## Cavia porcellus Plvap Uncharacterized protein

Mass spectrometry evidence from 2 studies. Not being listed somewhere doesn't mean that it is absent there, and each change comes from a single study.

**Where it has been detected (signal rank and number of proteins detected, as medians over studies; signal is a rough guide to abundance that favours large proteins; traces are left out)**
  choroid [#600 of 6700 (1 study)]
  sclera [#4200 of 6100 (1 study)]

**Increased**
  left ventricle free wall of guinea pig hearts | aortic constriction plus isoproterenol heart failure vs sham control | 2.2-fold (n=4)